# PITH domain-containing protein 1 (PITHD1) in Homo sapiens (entries 1 to 258 of 774)

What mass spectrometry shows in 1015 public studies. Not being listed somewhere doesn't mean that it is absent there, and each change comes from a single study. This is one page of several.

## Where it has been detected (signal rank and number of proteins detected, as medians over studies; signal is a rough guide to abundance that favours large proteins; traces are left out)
- reticulocytes	no. 150 of 1200 (1 study)
- red blood cells	no. 140 of 760 (5 studies, 99 to 190)
- LPS141 cells	no. 500 of 6600 (1 study)
- bone marrow reticulocytes	no. 260 of 1700 (1 study)
- CA1 region of hippocampus	no. 470 of 5300 (1 study)
- skin epidermis	no. 100 of 240 (1 study)
- subplate	no. 200 of 830 (1 study)
- lens	no. 220 of 880 (2 studies, 110 to 320)
- entorhinal cortex	no. 520 of 4800 (1 study)
- 2-cell embryo	no. 590 of 6100 (1 study)
- perirhinal cortex	no. 530 of 4900 (1 study)
- substantia nigra	no. 530 of 4800 (3 studies, 320 to 1000)
- vertebral bone marrow	no. 220 of 760 (1 study)
- stratum corneum	no. 470 of 3500 (1 study)
- brainstem	no. 510 of 4000 (1 study)
- semen	no. 360 of 1800 (1 study)
- sweat	no. 260 of 920 (2 studies, 250 to 260)
- dentate gyrus	no. 590 of 4900 (1 study)
- blastocyst	no. 690 of 5800 (1 study)
- germinal vesicle oocytes	no. 710 of 6000 (1 study)
- oocytes	no. 400 of 1900 (1 study)
- blood	no. 300 of 950 (3 studies, 160 to 610)
- cortical plate	no. 500 of 2600 (1 study)
- striatum	no. 300 of 840 (1 study)
- hippocampus	no. 690 of 4100 (4 studies, 470 to 820)
- medulloblastoma tumor	no. 980 of 8300 (1 study)
- seminal plasma	no. 300 of 780 (1 study)
- spinal cord	no. 310 of 820 (1 study)
- cerebellar white matter	no. 320 of 890 (1 study)
- cerebral cortex	no. 740 of 4600 (6 studies, 400 to 1300)
- pelvis	no. 830 of 5400 (1 study)
- pancreatic stroma	no. 520 of 2000 (1 study)
- wound fluid	no. 330 of 750 (1 study)
- prefrontal cortex	no. 860 of 5100 (2 studies, 220 to 1500)
- lymph node perfusate	no. 460 of 1500 (1 study)
- hair shaft	no. 250 of 440 (1 study)
- skull	no. 800 of 4200 (2 studies, 400 to 1200)
- epidermis	no. 590 of 2300 (3 studies, 560 to 930)
- SK-MEL-2 cells	no. 1000 of 6600 (1 study)
- ventricular zone	no. 670 of 2600 (1 study)
- temporal cortex	no. 920 of 4800 (2 studies, 730 to 1100)
- amygdala	no. 550 of 1700 (1 study)
- meninges	no. 710 of 2800 (2 studies, 620 to 810)
- Merkel cell carcinoma xenograft tumor (Homo sapiens with Mus musculus)	no. 1400 of 11000 (1 study)
- cerebellum	no. 830 of 3700 (5 studies, 580 to 2000)
- iPSC-derived midbrain dopaminergic neurons	no. 1100 of 6800 (2 studies, 760 to 1500)
- mobilized peripheral blood CD34+ cells	no. 1200 of 8300 (1 study)
- dorsolateral prefrontal cortex	no. 740 of 2800 (1 study)
- carotid atherosclerotic plaque	no. 930 of 4400 (1 study)
- choroid plexus organoids	no. 1100 of 6300 (1 study)
- skin dermal-epidermal junction	no. 430 of 920 (1 study)
- patient-derived tumoroids	no. 1200 of 6600 (1 study)
- cerebellar cortex	no. 410 of 790 (1 study)
- Ewing sarcoma cells	no. 1300 of 7300 (1 study)
- white matter	no. 790 of 2600 (5 studies, 340 to 1900)
- frontal cortex	no. 930 of 3500 (6 studies, 420 to 2000)
- dorsal subventricular zone	no. 440 of 770 (1 study)
- brain	no. 1100 of 4700 (5 studies, 400 to 1600)
- exocrine pancreas parenchyma	no. 1300 of 5900 (1 study)
- medulloblastoma	no. 1500 of 7700 (2 studies, 950 to 2000)
- olfactory bulb	no. 930 of 3000 (2 studies, 820 to 1000)
- vertebra	no. 1300 of 5700 (1 study)
- OECM-1 cells	no. 1400 of 6700 (1 study)
- leukemic stem/progenitor cells	no. 1500 of 7800 (1 study)
- drain fluid	no. 660 of 1500 (1 study)
- saliva	no. 480 of 760 (2 studies, 410 to 550)
- sperm	no. 1200 of 5000 (5 studies, 600 to 2000)
- neurons	no. 1300 of 5800 (1 study)
- SK-MEL-28 cells	no. 1800 of 11000 (1 study)
- interventricular septum	no. 1300 of 5400 (1 study)
- K562 cells	no. 1400 of 6000 (22 studies, middle half 1100 to 1800)
- melanoma	no. 1500 of 7300 (3 studies, 1400 to 1700)
- iPSC-derived dopaminergic neurons	no. 1700 of 8800 (1 study)
- prostate	no. 1200 of 4700 (2 studies, 1200 to 1300)
- dermal interstitial fluid	no. 640 of 1300 (1 study)
- iPSC-derived neurons	no. 1500 of 6900 (5 studies, 990 to 3400)
- bile	no. 820 of 2000 (2 studies, 660 to 990)
- anterior lens capsule	no. 1400 of 5500 (1 study)
- hippocampal graft (Homo sapiens with Mus musculus)	no. 1600 of 7600 (1 study)
- MDA-MB-415 cells	no. 1200 of 4000 (1 study)
- thrombus	no. 790 of 1800 (2 studies, 510 to 1100)
- cerebrospinal fluid	no. 660 of 1200 (5 studies, 380 to 840)
- macrophages	no. 1200 of 3900 (1 study)
- sonicate fluid	no. 810 of 1900 (2 studies, 470 to 1200)
- surgical drain fluid	no. 780 of 1700 (1 study)
- LS180 cells	no. 2000 of 11000 (1 study)
- H460 cells	no. 1500 of 6500 (1 study)
- conventional CD4+ T cells	no. 1000 of 3000 (1 study)
- gastric tumor stroma	no. 750 of 1500 (1 study)
- premotor cortex	no. 1200 of 3700 (1 study)
- medial ganglionic eminence	no. 530 of 760 (1 study)
- honeycomb cyst airway	no. 1200 of 3500 (1 study)
- adrenal gland	no. 1600 of 6900 (2 studies, 1100 to 2200)
- iPSC-derived cortical neurons	no. 1400 of 5500 (2 studies, 780 to 2100)
- left atrial appendage	no. 920 of 2200 (1 study)
- urinary bladder	no. 1300 of 4600 (1 study)
- trigeminal ganglion	no. 940 of 2300 (1 study)
- midbrain organoids	no. 1300 of 4400 (2 studies, 1000 to 1600)
- naive pluripotent stem cells	no. 1300 of 4300 (1 study)
- GP2d cells	no. 1600 of 6200 (1 study)
- MDA-MB-468 cells	no. 1500 of 5400 (4 studies, 1200 to 1700)
- mural thrombus	no. 830 of 1700 (1 study)
- hESC-derived organoids	no. 1700 of 7200 (1 study)
- patient-derived glioblastoma cells	no. 1300 of 4100 (1 study)
- differentiated neural progenitor cells	no. 1600 of 5900 (1 study)
- HGEK-16 gingival keratinocytes (Homo sapiens with Aggregatibacter aphrophilus with Aggregatibacter actinomycetemcomitans)	no. 1200 of 3300 (1 study)
- skin	no. 1100 of 2900 (11 studies, middle half 650 to 1300)
- regulatory T cells	no. 1100 of 3100 (1 study)
- skull bone marrow	no. 1300 of 4300 (1 study)
- H441 cells	no. 1800 of 7700 (2 studies, 1500 to 2100)
- naive T cells	no. 1500 of 5400 (1 study)
- jejunal enteroids	no. 1700 of 6700 (1 study)
- MFM223 and MDA-MB-231 cells	no. 1700 of 6900 (1 study)
- blood neutrophils	no. 1300 of 3800 (9 studies, middle half 1100 to 1900)
- NCH82 cells	no. 1100 of 2600 (1 study)
- subcutaneous adipose tissue	no. 1300 of 3900 (3 studies, 1100 to 1600)
- iPSC-derived microglia	no. 1400 of 4800 (4 studies, 770 to 3900)
- skin organoid epidermis	no. 1800 of 7100 (1 study)
- cortical organoids	no. 1500 of 4900 (4 studies, 970 to 2100)
- skeletal muscle fibers	no. 980 of 2100 (4 studies, 680 to 1500)
- LX-2 cells	no. 1800 of 7300 (2 studies, 1500 to 2100)
- telencephalic organoids	no. 1600 of 5900 (1 study)
- femoral artery	no. 1300 of 3600 (1 study)
- pancreas	no. 1600 of 5400 (4 studies, 1300 to 1700)
- colon goblet cells	no. 1800 of 6800 (1 study)
- UT-7 cells	no. 1700 of 5900 (1 study)
- naive B cells	no. 1300 of 3300 (2 studies, 970 to 1500)
- induced neurons	no. 1700 of 5900 (5 studies, 1000 to 4000)
- double-positive cells	no. 1700 of 5800 (1 study)
- KM12SM cells	no. 1800 of 6700 (1 study)
- uterine fluid	no. 1100 of 2400 (1 study)
- pancreatic tumor	no. 1900 of 7600 (3 studies, 1400 to 3200)
- HMy2.C1R cells	no. 2000 of 7700 (1 study)
- myocardium	no. 1700 of 6000 (1 study)
- cartilage chondrocytes	no. 1200 of 3100 (1 study)
- bone marrow stromal stem cells	no. 1400 of 3700 (1 study)
- NCI-H2030 cells	no. 1700 of 5600 (2 studies, 910 to 2500)
- Ramos cells	no. 1700 of 5500 (4 studies, 1500 to 2400)
- thoracic aorta	no. 1900 of 6800 (1 study)
- HEL92.1.7 cells	no. 1700 of 5800 (1 study)
- SW1463 cells	no. 2100 of 8600 (1 study)
- skin fibroblasts	no. 1600 of 5100 (4 studies, 780 to 2700)
- PEER cells	no. 1300 of 3400 (1 study)
- pelvis bone marrow	no. 1700 of 5500 (1 study)
- ChiPS4 cells	no. 1400 of 3900 (1 study)
- nasal mucosa	no. 1400 of 4000 (1 study)
- DAOY cells	no. 1800 of 5900 (2 studies, 1700 to 1800)
- CD3+ T cells	no. 1300 of 3100 (1 study)
- differentiated neurons	no. 1300 of 3200 (1 study)
- articular chondrocytes	no. 2000 of 7200 (1 study)
- microglia	no. 2000 of 7200 (1 study)
- HGEK-16 gingival keratinocytes	no. 1300 of 3100 (1 study)
- HGEK-16 gingival keratinocytes (Homo sapiens with Aggregatibacter aphrophilus)	no. 1300 of 3300 (1 study)
- tear fluid	no. 1300 of 3100 (4 studies, 970 to 1400)
- MCF10A cells	no. 2000 of 7400 (3 studies, 1800 to 2800)
- high-grade glioma	no. 1400 of 3500 (2 studies, 980 to 1800)
- pancreatic islets	no. 1600 of 4700 (3 studies, 1500 to 1800)
- U-87 MG cells	no. 2100 of 7900 (2 studies, 2000 to 2200)
- rectal cancer	no. 1500 of 4000 (1 study)
- gastric tumor tissue immune cells	no. 960 of 1600 (1 study)
- BLM cells	no. 2100 of 7700 (1 study)
- KURAMOCHI cells	no. 1700 of 5100 (1 study)
- H1299 cells	no. 2000 of 7300 (3 studies, 720 to 4300)
- epidermis of skin equivalent	no. 1400 of 3700 (1 study)
- GSC456 glioblastoma stem cells	no. 2000 of 7000 (1 study)
- thyroid gland	no. 1500 of 4100 (2 studies, 1400 to 1700)
- KBM-7 cells	no. 2100 of 7500 (1 study)
- monocyte-derived macrophages	no. 1800 of 5700 (5 studies, 1100 to 2200)
- KARPAS-45 cells	no. 1400 of 3400 (1 study)
- SW48 cells	no. 1400 of 3400 (1 study)
- kidney tubulointerstitium	no. 2000 of 6800 (1 study)
- HFFF-TERT fibroblasts (Homo sapiens with human cytomegalovirus)	no. 1800 of 5800 (1 study)
- myotubes	no. 1700 of 4800 (1 study)
- T cells	no. 1400 of 3500 (6 studies, 1200 to 3000)
- cerebral organoids	no. 2000 of 6500 (6 studies, 530 to 3700)
- KM12C cells	no. 2000 of 6800 (1 study)
- pericytes	no. 2000 of 6500 (1 study)
- peripheral blood leukocytes	no. 1600 of 4100 (1 study)
- testis	no. 1500 of 3900 (2 studies, 910 to 2100)
- jejunal mucosa	no. 2000 of 6400 (1 study)
- cultured adipocytes	no. 1900 of 6000 (1 study)
- NCI-H1568 cells	no. 2100 of 7200 (1 study)
- BJ-5ta cells	no. 2000 of 6400 (1 study)
- HT-29 cells	no. 2100 of 7500 (5 studies, 1800 to 2300)
- limbal epithelial stem cells	no. 1600 of 4100 (1 study)
- coronary artery endothelial cells	no. 1700 of 4800 (2 studies, 1100 to 2300)
- Burkitt lymphoma tumor	no. 1700 of 4900 (1 study)
- Jurkat cells	no. 2000 of 6500 (15 studies, middle half 1500 to 2200)
- pancreatic cancer cells	no. 2100 of 7000 (2 studies, 1600 to 2600)
- HAP1 cells	no. 2100 of 7000 (12 studies, middle half 1900 to 2300)
- BT-474 cells	no. 2200 of 8000 (2 studies, 1900 to 2600)
- SEM cells	no. 2300 of 8100 (1 study)
- 1321N1 cells	no. 2600 of 11000 (1 study)
- CD8+ T cells	no. 1300 of 2600 (3 studies, 1200 to 1400)
- SK-OV-3 cells	no. 1800 of 4800 (3 studies, 1600 to 2200)
- MKL-1 cells (Homo sapiens with Merkel cell polyomavirus)	no. 1600 of 3900 (1 study)
- B-ALL cells	no. 1100 of 1800 (1 study)
- breast	no. 1900 of 5900 (3 studies, 1100 to 2100)
- pancreatic β-like cell spheroids	no. 1200 of 2400 (1 study)
- Capan-2 cells	no. 1800 of 4900 (1 study)
- temporal lobe	no. 1600 of 3800 (1 study)
- ALL-SIL cells	no. 1500 of 3300 (1 study)
- LOUCY cells	no. 1500 of 3600 (1 study)
- 293T cells (Homo sapiens with Severe acute respiratory syndrome coronavirus 2)	no. 2200 of 7600 (1 study)
- acute myeloid leukemia cells	no. 1700 of 4300 (1 study)
- HEK293 cells	no. 2100 of 6700 (38 studies, middle half 1600 to 2500)
- CD34+ bone marrow cells	no. 1700 of 4100 (1 study)
- hepatocyte-like cells	no. 1500 of 3300 (1 study)
- HaCaT cells	no. 2400 of 8400 (3 studies, 2300 to 2500)
- HPNE cells	no. 1800 of 4900 (1 study)
- stem cell-derived islets	no. 1800 of 4700 (1 study)
- umbilical cord blood	no. 1200 of 2200 (1 study)
- prostate cancer cells	no. 2600 of 9600 (1 study)
- circulating osteoprogenitor cells	no. 1400 of 2900 (1 study)
- induced pluripotent stem cells	no. 2300 of 7700 (15 studies, middle half 2100 to 2700)
- pericytes (Homo sapiens with Severe acute respiratory syndrome coronavirus 2)	no. 2100 of 6500 (1 study)
- skin tumor	no. 2100 of 6500 (1 study)
- HCC1937 cells	no. 1700 of 4100 (1 study)
- KM12L4a cells	no. 2000 of 5600 (1 study)
- SaOS-2 cells	no. 1900 of 5400 (2 studies, 1800 to 2000)
- iPSC-derived myoblasts	no. 2000 of 5700 (1 study)
- memory T cells	no. 2000 of 5500 (1 study)
- lymphoma cell lines	no. 2500 of 9100 (1 study)
- bronchial epithelial cells	no. 2000 of 5500 (1 study)
- pericytes (Homo sapiens with Human immunodeficiency virus 1 with Severe acute respiratory syndrome coronavirus 2)	no. 2100 of 6500 (1 study)
- HD-MB03 cells	no. 1800 of 4300 (2 studies, 1000 to 2500)
- P12-ICHIKAWA cells	no. 1500 of 3300 (1 study)
- JHOC-5 cells	no. 2200 of 6900 (2 studies, 2100 to 2300)
- SU-DIPGXIII cells	no. 1400 of 2600 (1 study)
- lentoid bodies	no. 2500 of 8700 (1 study)
- platelets	no. 1600 of 3500 (5 studies, 1000 to 1800)
- stem cell-derived cardiomyocyte aggregates	no. 1700 of 4000 (1 study)
- 293T cells	no. 2300 of 7600 (1 study)
- iPS cells	no. 2300 of 7100 (2 studies, 1700 to 2800)
- endometrium	no. 1700 of 4000 (1 study)
- neutrophils	no. 1500 of 3100 (4 studies, 1200 to 1900)
- lung adenocarcinoma cells	no. 2300 of 7100 (2 studies, 1500 to 3100)
- lung	no. 2000 of 5300 (6 studies, 1200 to 2600)
- skeletal muscle	no. 1500 of 3100 (8 studies, middle half 1200 to 1700)
- neural stem cell spheroids	no. 1400 of 2600 (1 study)
- AML blasts	no. 2100 of 5800 (2 studies, 2000 to 2200)
- colorectal cancer organoids	no. 2200 of 6200 (3 studies, 1400 to 4200)
- SW620 cells	no. 2200 of 6700 (4 studies, 1900 to 3000)
- pleura	no. 2000 of 5500 (1 study)
- HEL cells	no. 2000 of 5500 (1 study)
- bronchoalveolar lavage fluid	no. 1200 of 1800 (1 study)
- colon submucosa/wall	no. 1500 of 3000 (1 study)
- U2OS cells	no. 2000 of 5400 (15 studies, middle half 1700 to 2500)
- MOLT-16 cells	no. 1600 of 3400 (1 study)
- bronchial epithelial cells (Homo sapiens with Severe acute respiratory syndrome-related coronavirus)	no. 2000 of 5400 (1 study)
- U251 cells	no. 2000 of 5400 (3 studies, 1900 to 2600)
- lung microvascular endothelial cells	no. 1900 of 4600 (1 study)
- A673 cells	no. 2100 of 5900 (2 studies, 1700 to 2600)
- bronchial epithelial cells (Homo sapiens with Severe acute respiratory syndrome coronavirus 2)	no. 2000 of 5400 (1 study)
- iPSC-derived cardiomyocyte differentiation culture	no. 1800 of 4400 (1 study)
- pluripotent stem cell-derived neurons	no. 1800 of 4100 (1 study)
- UM-UC-3 cells	no. 2000 of 5200 (1 study)
- exocrine pancreas	no. 2100 of 5800 (2 studies, 1600 to 2600)